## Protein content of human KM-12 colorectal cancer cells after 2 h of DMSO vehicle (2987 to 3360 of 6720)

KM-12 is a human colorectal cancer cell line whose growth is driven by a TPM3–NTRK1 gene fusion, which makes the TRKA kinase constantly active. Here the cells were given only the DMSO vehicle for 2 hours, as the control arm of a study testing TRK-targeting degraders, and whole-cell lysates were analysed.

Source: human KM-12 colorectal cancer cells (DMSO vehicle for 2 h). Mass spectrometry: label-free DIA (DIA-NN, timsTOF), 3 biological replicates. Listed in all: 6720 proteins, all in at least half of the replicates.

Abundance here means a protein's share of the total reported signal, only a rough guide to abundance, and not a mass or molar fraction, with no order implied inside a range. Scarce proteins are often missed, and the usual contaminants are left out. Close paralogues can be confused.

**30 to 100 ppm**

| symbol | name |
| --- | --- |
| AASDHPPT | L-aminoadipate-semialdehyde dehydrogenase-phosphopantetheinyl transferase |
| ACAD9 | Complex I assembly factor ACAD9, mitochondrial |
| ACADS | Short-chain specific acyl-CoA dehydrogenase, mitochondrial |
| ADAM9 | Disintegrin and metalloproteinase domain-containing protein 9 |
| AFG2A | ATPase family gene 2 protein homolog A |
| AGPAT3 | 1-acyl-sn-glycerol-3-phosphate acyltransferase gamma |
| AHR | Aryl hydrocarbon receptor |
| AIFM2 | Ferroptosis suppressor protein 1 |
| AKAP13 | A-kinase anchor protein 13 |
| AKAP8L | A-kinase anchor protein 8-like |
| ALDH3A1 | Aldehyde dehydrogenase, dimeric NADP-preferring |
| ALG10/ALG10B | Dol-P-Glc:Glc(2)Man(9)GlcNAc(2)-PP-Dol alpha-1,2-glucosyltransferase |
| ALG5 | Dolichyl-phosphate beta-glucosyltransferase |
| ALG8 | Dolichyl pyrophosphate Glc1Man9GlcNAc2 alpha-1,3-glucosyltransferase |
| ANAPC1 | Anaphase-promoting complex subunit 1 |
| ANAPC2 | Anaphase-promoting complex subunit 2 |
| AP3M2 | AP-3 complex subunit mu-2 |
| ARHGAP12 | Rho GTPase-activating protein 12 |
| ARID1A | AT-rich interactive domain-containing protein 1A |
| ARID2 | AT-rich interactive domain-containing protein 2 |
| ARL6IP1 | ADP-ribosylation factor-like protein 6-interacting protein 1 |
| ARL8B | ADP-ribosylation factor-like protein 8B |
| ARMC10 | Armadillo repeat-containing protein 10 |
| ASCC1 | Activating signal cointegrator 1 complex subunit 1 |
| ATP6V1C1 | V-type proton ATPase subunit C 1 |
| ATP8B1 | Phospholipid-transporting ATPase IC |
| ATR | Serine/threonine-protein kinase ATR |
| ATXN10 | Ataxin-10 |
| AUH | Methylglutaconyl-CoA hydratase, mitochondrial |
| B3GALT5 | Beta-1,3-galactosyltransferase 5 |
| B3GNT2 | N-acetyllactosaminide beta-1,3-N-acetylglucosaminyltransferase 2 |
| B4GALT5 | Beta-1,4-galactosyltransferase 5 |
| BABAM1 | BRISC and BRCA1-A complex member 1 |
| BCAT2 | Branched-chain-amino-acid aminotransferase, mitochondrial |
| BRK1 | Protein BRICK1 |
| BRMS1 | Breast cancer metastasis-suppressor 1 |
| BUB1B | Mitotic checkpoint serine/threonine-protein kinase BUB1 beta |
| C22orf31 | Uncharacterized protein C22orf31 |
| C6orf132 | Uncharacterized protein C6orf132 |
| CAPN5 | Calpain-5 |
| CBLL1 | E3 ubiquitin-protein ligase Hakai |
| CCDC71 | Coiled-coil domain-containing protein 71 |
| CCDC88C | Protein Daple |
| CD46 | Membrane cofactor protein |
| CDC27 | Cell division cycle protein 27 homolog |
| CDC42BPA | Serine/threonine-protein kinase MRCK alpha |
| CDC42BPG | Serine/threonine-protein kinase MRCK gamma |
| CDH3 | Cadherin-3 |
| CDK11A | Cyclin-dependent kinase 11A |
| CDK13 | Cyclin-dependent kinase 13 |
| CDKN2A | Tumor suppressor ARF |
| CEBPB | CCAAT/enhancer-binding protein beta |
| CEP170 | Centrosomal protein of 170 kDa |
| CEP170B | Centrosomal protein of 170 kDa protein B |
| CEP55 | Centrosomal protein of 55 kDa |
| CERS2 | Ceramide synthase 2 |
| CERS6 | Ceramide synthase 6 |
| CHD7 | Chromodomain-helicase-DNA-binding protein 7 |
| CHMP2A | Charged multivesicular body protein 2a |
| CHUK | Inhibitor of nuclear factor kappa-B kinase subunit alpha |
| CIAPIN1 | Anamorsin |
| CLMN | Calmin |
| CLP1 | Polyribonucleotide 5'-hydroxyl-kinase Clp1 |
| CLPB | Mitochondrial disaggregase |
| CNOT8 | CCR4-NOT transcription complex subunit 8 |
| COA6 | Cytochrome c oxidase assembly factor 6 homolog |
| COG3 | Conserved oligomeric Golgi complex subunit 3 |
| COG5 | Conserved oligomeric Golgi complex subunit 5 |
| COQ9 | Ubiquinone biosynthesis protein COQ9, mitochondrial |
| CPT2 | Carnitine O-palmitoyltransferase 2, mitochondrial |
| CRIP1 | Cysteine-rich protein 1 |
| CRK | Adapter molecule crk |
| CROCC | Rootletin |
| CSNK1G3 | Casein kinase I isoform gamma-3 |
| CTSA | Lysosomal protective protein |
| CWC15 | Spliceosome-associated protein CWC15 homolog |
| DCAF8 | DDB1- and CUL4-associated factor 8 |
| DCPS | m7GpppX diphosphatase |
| DCTN4 | Dynactin subunit 4 |
| DGKE | Diacylglycerol kinase epsilon |
| DMD | Dystrophin |
| DNAJC17 | DnaJ homolog subfamily C member 17 |
| DNPEP | Aspartyl aminopeptidase |
| DPP3 | Dipeptidyl peptidase 3 |
| DSCC1 | Sister chromatid cohesion protein DCC1 |
| DUS2 | tRNA-dihydrouridine(20) synthase [NAD(P)+]-like |
| DUSP12 | Dual specificity protein phosphatase 12 |
| ECSIT | Evolutionarily conserved signaling intermediate in Toll pathway, mitochondrial |
| EGLN1 | Egl nine homolog 1 |
| EIF1AD | Probable RNA-binding protein EIF1AD |
| ELOVL5 | Very long chain fatty acid elongase 5 |
| EML3 | Echinoderm microtubule-associated protein-like 3 |
| ENO2 | Gamma-enolase |
| ENOPH1 | Enolase-phosphatase E1 |
| ERAL1 | GTPase Era, mitochondrial |
| EXD2 | Exonuclease 3'-5' domain-containing protein 2 |
| EXOC3 | Exocyst complex component 3 |
| EXOC8 | Exocyst complex component 8 |
| EXOG | Nuclease EXOG, mitochondrial |
| FAM83B | Protein FAM83B |
| FAM98C | Protein FAM98C |
| FCF1 | rRNA-processing protein FCF1 homolog |
| FCHO2 | F-BAR domain only protein 2 |
| FDXR | NADPH:adrenodoxin oxidoreductase, mitochondrial |
| FKBP10 | Peptidyl-prolyl cis-trans isomerase FKBP10 |
| FKBP1A | Peptidyl-prolyl cis-trans isomerase FKBP1A |
| FKBP9 | Peptidyl-prolyl cis-trans isomerase FKBP9 |
| FNBP4 | Formin-binding protein 4 |
| FOCAD | Focadhesin |
| FRK | Tyrosine-protein kinase FRK |
| FUCA1 | Tissue alpha-L-fucosidase |
| GATAD2B | Transcriptional repressor p66-beta |
| GBA1 | Lysosomal acid glucosylceramidase |
| GCA | Grancalcin |
| GCFC2 | Intron Large complex component GCFC2 |
| GEMIN8 | Gem-associated protein 8 |
| GGCT | Gamma-glutamylcyclotransferase |
| GLCE | D-glucuronyl C5-epimerase |
| GLMN | Glomulin |
| GNG5 | Guanine nucleotide-binding protein G(I)/G(S)/G(O) subunit gamma-5 |
| GNL1 | Guanine nucleotide-binding protein-like 1 |
| GOLT1B | Vesicle transport protein GOT1B |
| GPAA1 | GPI-anchor transamidase component GPAA1 |
| GPHN | Gephyrin |
| GPR108 | Protein GPR108 |
| GRHL2 | Grainyhead-like protein 2 homolog |
| GSPT2 | Eukaryotic peptide chain release factor GTP-binding subunit ERF3B |
| GTF2E2 | Transcription initiation factor IIE subunit beta |
| HACL1 | 2-hydroxyacyl-CoA lyase 1 |
| HDHD5 | Haloacid dehalogenase-like hydrolase domain-containing 5 |
| HEXA | Beta-hexosaminidase subunit alpha |
| HEXIM1 | Protein HEXIM1 |
| HGH1 | Protein HGH1 homolog |
| HIBCH | 3-hydroxyisobutyryl-CoA hydrolase, mitochondrial |
| HMGN1 | Non-histone chromosomal protein HMG-14 |
| HPCAL1 | Hippocalcin-like protein 1 |
| IDH3B | Isocitrate dehydrogenase [NAD] subunit beta, mitochondrial |
| IDH3G | Isocitrate dehydrogenase [NAD] subunit gamma, mitochondrial |
| IMUP | Immortalization up-regulated protein |
| INO80E | INO80 complex subunit E |
| INTS14 | Integrator complex subunit 14 |
| INTS4 | Integrator complex subunit 4 |
| INTS7 | Integrator complex subunit 7 |
| INTS9 | Integrator complex subunit 9 |
| IST1 | IST1 homolog |
| ITM2C | Integral membrane protein 2C |
| ITPRID2 | Protein ITPRID2 |
| KAT7 | Histone acetyltransferase KAT7 |
| KDM2A | Lysine-specific demethylase 2A |
| KDM5A | Lysine-specific demethylase 5A |
| KIF21A | Kinesin-like protein KIF21A |
| KIN | DNA/RNA-binding protein KIN17 |
| KLC1 | Kinesin light chain 1 |
| KLHDC4 | Kelch domain-containing protein 4 |
| LAMB3 | Laminin subunit beta-3 |
| LENG8 | Leukocyte receptor cluster member 8 |
| LMTK2 | Serine/threonine-protein kinase LMTK2 |
| LONP2 | Lon protease homolog 2, peroxisomal |
| LPP | Lipoma-preferred partner |
| LRPAP1 | Alpha-2-macroglobulin receptor-associated protein |
| LRRC40 | Leucine-rich repeat-containing protein 40 |
| LRRC57 | Leucine-rich repeat-containing protein 57 |
| LRRFIP2 | Leucine-rich repeat flightless-interacting protein 2 |
| LSM6 | U6 snRNA-associated Sm-like protein LSm6 |
| LTV1 | Protein LTV1 homolog |
| MAD2L1 | Mitotic spindle assembly checkpoint protein MAD2A |
| MAN1A2 | Mannosyl-oligosaccharide 1,2-alpha-mannosidase IB |
| MAU2 | MAU2 chromatid cohesion factor homolog |
| MED12 | Mediator of RNA polymerase II transcription subunit 12 |
| MED15 | Mediator of RNA polymerase II transcription subunit 15 |
| MED23 | Mediator of RNA polymerase II transcription subunit 23 |
| MED30 | Mediator of RNA polymerase II transcription subunit 30 |
| MELTF | Melanotransferrin |
| METTL15 | 12S rRNA N(4)-cytidine methyltransferase METTL15 |
| METTL16 | RNA N(6)-adenosine-methyltransferase METTL16 |
| MFSD10 | Major facilitator superfamily domain-containing protein 10 |
| MICU2 | Calcium uptake protein 2, mitochondrial |
| MIX23 | Protein MIX23 |
| MLKL | Mixed lineage kinase domain-like protein |
| MOB4 | MOB-like protein phocein |
| MORF4L2 | Mortality factor 4-like protein 2 |
| MOSPD2 | Motile sperm domain-containing protein 2 |
| MRFAP1 | MORF4 family-associated protein 1 |
| MRPS17 | Small ribosomal subunit protein uS17m |
| MT-CO3 | Cytochrome c oxidase subunit 3 |
| MTUS1 | Microtubule-associated tumor suppressor 1 |
| MYDGF | Myeloid-derived growth factor |
| MYO19 | Unconventional myosin-XIX |
| NAA10 | N-alpha-acetyltransferase 10 |
| NAPG | Gamma-soluble NSF attachment protein |
| NAXE | NAD(P)H-hydrate epimerase |
| NBAS | NBAS subunit of NRZ tethering complex |
| NCK1 | SH2/SH3 adapter protein NCK1 |
| NDUFA6 | NADH dehydrogenase [ubiquinone] 1 alpha subcomplex subunit 6 |
| NDUFB4 | NADH dehydrogenase [ubiquinone] 1 beta subcomplex subunit 4 |
| NDUFS6 | NADH dehydrogenase [ubiquinone] iron-sulfur protein 6, mitochondrial |
| NEPRO | Nucleolus and neural progenitor protein |
| NFRKB | Nuclear factor related to kappa-B-binding protein |
| NHERF2 | Na(+)/H(+) exchange regulatory cofactor NHE-RF2 |
| NHSL1 | NHS-like protein 1 |
| NKIRAS2 | NF-kappa-B inhibitor-interacting Ras-like protein 2 |
| NME3 | Nucleoside diphosphate kinase 3 |
| NMI | N-myc-interactor |
| NPTN | Neuroplastin |
| NSD2 | Histone-lysine N-methyltransferase NSD2 |
| NSD3 | Histone-lysine N-methyltransferase NSD3 |
| NT5C2 | Cytosolic purine 5'-nucleotidase |
| NUDT4 | Diphosphoinositol polyphosphate phosphohydrolase 2 |
| NVL | Nuclear valosin-containing protein-like |
| PACSIN3 | Protein kinase C and casein kinase substrate in neurons protein 3 |
| PAPOLG | Poly(A) polymerase gamma |
| PAPSS1 | Bifunctional 3'-phosphoadenosine 5'-phosphosulfate synthase 1 |
| PATJ | InaD-like protein |
| PATL1 | Protein PAT1 homolog 1 |
| PATZ1 | POZ-, AT hook-, and zinc finger-containing protein 1 |
| PCID2 | PCI domain-containing protein 2 |
| PDK1 | [Pyruvate dehydrogenase (acetyl-transferring)] kinase isozyme 1, mitochondrial |
| PDXK | Pyridoxal kinase |
| PGAP4 | GPI-N-acetylgalactosamine transferase PGAP4 |
| PHF10 | PHD finger protein 10 |
| PHLDA2 | Pleckstrin homology-like domain family A member 2 |
| PIGT | GPI-anchor transamidase component PIGT |
| PIH1D1 | PIH1 domain-containing protein 1 |
| PIK3R4 | Phosphoinositide 3-kinase regulatory subunit 4 |
| PIP4K2C | Phosphatidylinositol 5-phosphate 4-kinase type-2 gamma |
| PLD3 | 5'-3' exonuclease PLD3 |
| PLEKHA1 | Pleckstrin homology domain-containing family A member 1 |
| PLGRKT | Plasminogen receptor (KT) |
| PMVK | Phosphomevalonate kinase |
| PNKP | Bifunctional polynucleotide phosphatase/kinase |
| PODXL | Podocalyxin |
| POLR1D | DNA-directed RNA polymerases I and III subunit RPAC2 |
| PPHLN1 | Periphilin-1 |
| PPP1R12C | Protein phosphatase 1 regulatory subunit 12C |
| PPP1R21 | Protein phosphatase 1 regulatory subunit 21 |
| PPP2R2A | Serine/threonine-protein phosphatase 2A 55 kDa regulatory subunit B alpha isoform |
| PPP2R5A | Serine/threonine-protein phosphatase 2A 56 kDa regulatory subunit alpha isoform |
| PPP5C | Serine/threonine-protein phosphatase 5 |
| PRDM10 | PR domain zinc finger protein 10 |
| PRIM1 | DNA primase small subunit |
| PRKACA | cAMP-dependent protein kinase catalytic subunit alpha |
| PRKAG1 | 5'-AMP-activated protein kinase subunit gamma-1 |
| PRKCI | Protein kinase C iota type |
| PSMB8 | Proteasome subunit beta type-8 |
| PTPMT1 | Phosphatidylglycerophosphatase and protein-tyrosine phosphatase 1 |
| PTPN3 | Tyrosine-protein phosphatase non-receptor type 3 |
| PUS7 | Pseudouridylate synthase 7 homolog |
| PXMP2 | Peroxisomal membrane protein 2 |
| QTRT1 | Queuine tRNA-ribosyltransferase catalytic subunit 1 |
| RAB13 | Ras-related protein Rab-13 |
| RAB5B | Ras-related protein Rab-5B |
| RABGGTA | Geranylgeranyl transferase type-2 subunit alpha |
| RAD51AP1 | RAD51-associated protein 1 |
| RAI1 | Retinoic acid-induced protein 1 |
| RALGAPA1 | Ral GTPase-activating protein subunit alpha-1 |
| RANBP10 | Ran-binding protein 10 |
| RAP1B | Ras-related protein Rap-1b |
| RASA1 | Ras GTPase-activating protein 1 |
| RBFOX2 | RNA binding protein fox-1 homolog 2 |
| RBM15B | Putative RNA-binding protein 15B |
| RBM34 | RNA-binding protein 34 |
| RBM4B | RNA-binding protein 4B |
| RCC1L | RCC1-like G exchanging factor-like protein |
| RDH11 | Retinol dehydrogenase 11 |
| RELA | Transcription factor p65 |
| REXO4 | RNA exonuclease 4 |
| RNF114 | E3 ubiquitin-protein ligase RNF114 |
| RNF149 | E3 ubiquitin-protein ligase RNF149 |
| RPA3 | Replication protein A 14 kDa subunit |
| RPS19BP1 | Active regulator of SIRT1 |
| RRAS2 | Ras-related protein R-Ras2 |
| RSL24D1 | Probable ribosome biogenesis protein RLP24 |
| SCYL3 | Protein-associating with the carboxyl-terminal domain of ezrin |
| SEC24A | Protein transport protein Sec24A |
| SEC62 | Translocation protein SEC62 |
| SEL1L | Protein sel-1 homolog 1 |
| SERF2 | Small EDRK-rich factor 2 |
| SFXN4 | Sideroflexin-4 |
| SH3PXD2B | SH3 and PX domain-containing protein 2B |
| SHMT1 | Serine hydroxymethyltransferase, cytosolic |
| SHOC2 | Leucine-rich repeat protein SHOC-2 |
| SHTN1 | Shootin-1 |
| SIAE | Sialate O-acetylesterase |
| SIPA1L1 | Signal-induced proliferation-associated 1-like protein 1 |
| SLAIN2 | SLAIN motif-containing protein 2 |
| SLBP | Histone RNA hairpin-binding protein |
| SLC25A15 | Mitochondrial ornithine transporter 1 |
| SLC25A33 | Solute carrier family 25 member 33 |
| SLC35A3 | UDP-N-acetylglucosamine transporter |
| SLC39A7 | Zinc transporter SLC39A7 |
| SLC44A1 | Choline transporter-like protein 1 |
| SMAD5 | Mothers against decapentaplegic homolog 5 |
| SMARCB1 | SWI/SNF-related matrix-associated actin-dependent regulator of chromatin subfamily B member 1 |
| SMARCD1 | SWI/SNF-related matrix-associated actin-dependent regulator of chromatin subfamily D member 1 |
| SMG6 | Telomerase-binding protein EST1A |
| SMTN | Smoothelin |
| SPAG9 | C-Jun-amino-terminal kinase-interacting protein 4 |
| SPNS1 | Protein spinster homolog 1 |
| SSU72 | RNA polymerase II subunit A C-terminal domain phosphatase SSU72 |
| ST7 | Suppressor of tumorigenicity 7 protein |
| STAT3 | Signal transducer and activator of transcription 3 |
| STAU2 | Double-stranded RNA-binding protein Staufen homolog 2 |
| STEAP3 | Metalloreductase STEAP3 |
| STRIP1 | Striatin-interacting protein 1 |
| STXBP2 | Syntaxin-binding protein 2 |
| SUZ12 | Polycomb protein SUZ12 |
| SVIL | Supervillin |
| TADA2B | Transcriptional adapter 2-beta |
| TAF6 | Transcription initiation factor TFIID subunit 6 |
| TAPBP | Tapasin |
| TBC1D10B | TBC1 domain family member 10B |
| TBPL1 | TATA box-binding protein-like 1 |
| TCF25 | Ribosome quality control complex subunit TCF25 |
| TELO2 | Telomere length regulation protein TEL2 homolog |
| TFCP2 | Alpha-globin transcription factor CP2 |
| THNSL1 | Threonine synthase-like 1 |
| THOC6 | THO complex subunit 6 |
| THUMPD1 | THUMP domain-containing protein 1 |
| TIMM29 | Mitochondrial import inner membrane translocase subunit Tim29 |
| TMEM11 | Transmembrane protein 11, mitochondrial |
| TMEM201 | Transmembrane protein 201 |
| TMEM237 | Transmembrane protein 237 |
| TMEM38B | Trimeric intracellular cation channel type B |
| TMEM41A | Transmembrane protein 41A |
| TMEM59 | Transmembrane protein 59 |
| TNFRSF10B | Tumor necrosis factor receptor superfamily member 10B |
| TNRC6B | Trinucleotide repeat-containing gene 6B protein |
| TOMM20 | Mitochondrial import receptor subunit TOM20 homolog |
| TOMM7 | Mitochondrial import receptor subunit TOM7 homolog |
| TP53 | Cellular tumor antigen p53 |
| TP53BP2 | Apoptosis-stimulating of p53 protein 2 |
| TPP1 | Tripeptidyl-peptidase 1 |
| TRIM11 | E3 ubiquitin-protein ligase TRIM11 |
| TRIM24 | Transcription intermediary factor 1-alpha |
| TRIP10 | Cdc42-interacting protein 4 |
| TRPM4 | Transient receptor potential cation channel subfamily M member 4 |
| TSPAN8 | Tetraspanin-8 |
| TTC19 | Tetratricopeptide repeat protein 19, mitochondrial |
| TTF2 | Transcription termination factor 2 |
| TTI1 | TELO2-interacting protein 1 homolog |
| TUBB8 | Tubulin beta-8 chain |
| TUT4 | Terminal uridylyltransferase 4 |
| UBA2 | SUMO-activating enzyme subunit 2 |
| UNG | Uracil-DNA glycosylase |
| USF1 | Upstream stimulatory factor 1 |
| USP16 | Ubiquitin carboxyl-terminal hydrolase 16 |
| USP22 | Ubiquitin carboxyl-terminal hydrolase 22 |
| USP24 | Ubiquitin carboxyl-terminal hydrolase 24 |
| USP8 | Ubiquitin carboxyl-terminal hydrolase 8 |
| UST | Uronyl 2-sulfotransferase |
| UTP23 | rRNA-processing protein UTP23 homolog |
| VAMP3 | Vesicle-associated membrane protein 3 |
| VBP1 | Prefoldin subunit 3 |
| VILL | Villin-like protein |
| VKORC1L1 | Vitamin K epoxide reductase complex subunit 1-like protein 1 |
| VPS11 | Vacuolar protein sorting-associated protein 11 homolog |
| VPS18 | Vacuolar protein sorting-associated protein 18 homolog |
| VPS25 | Vacuolar protein-sorting-associated protein 25 |
| VPS33A | Vacuolar protein sorting-associated protein 33A |
| VPS72 | Vacuolar protein sorting-associated protein 72 homolog |
| WASHC4 | WASH complex subunit 4 |
| WDR44 | WD repeat-containing protein 44 |
| WDR48 | WD repeat-containing protein 48 |
| WDR5 | WD repeat-containing protein 5 |
| WDR55 | WD repeat-containing protein 55 |
| WDR6 | tRNA (34-2'-O)-methyltransferase regulator WDR6 |
| WDR70 | WD repeat-containing protein 70 |
| WNK1 | Serine/threonine-protein kinase WNK1 |
| ZC3H18 | Zinc finger CCCH domain-containing protein 18 |
| ZC3H7A | Zinc finger CCCH domain-containing protein 7A |
| ZCCHC9 | Zinc finger CCHC domain-containing protein 9 |
| ZMYND11 | Zinc finger MYND domain-containing protein 11 |
| ZNF48 | Zinc finger protein 48 |
| ZNF787 | Zinc finger protein 787 |